# Gallus gallus POFUT1, GDP-fucose protein O-fucosyltransferase 1 [Q8AWB4]

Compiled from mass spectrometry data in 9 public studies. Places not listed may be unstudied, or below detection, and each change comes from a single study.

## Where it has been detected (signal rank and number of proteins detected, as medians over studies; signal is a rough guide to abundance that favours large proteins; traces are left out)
midbrain  no. 1000 of 5800 (1 study)
chondrogenic micromass culture  no. 1200 of 5900 (1 study)
DT40 cells  no. 1700 of 5100 (2 studies, 1500 to 2000)
embryonic fibroblasts  no. 1200 of 2300 (1 study)
bursa of Fabricius (Gallus gallus with Reticuloendotheliosis virus)  no. 2100 of 5600 (1 study)
liver  no. 2300 of 5300 (1 study)
brain  no. 2600 of 6300 (1 study)

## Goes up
chondrogenic micromass cultures from chicken embryonic limb bud chondroprogenitor cells; day 15 vs day 1 of chondrogenic culture: 2× (n=3)
chondrogenic micromass cultures from chicken embryonic limb bud chondroprogenitor cells; day 6 vs day 1 of chondrogenic culture: 2.3× (n=3)

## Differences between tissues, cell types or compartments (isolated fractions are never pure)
Gallus gallus embryo cells; migrasomes (collagen) vs cell body: 2.1× higher (n=3)
Gallus gallus embryo cells; migrasomes (trypsin) vs cell body: 2× higher (n=2)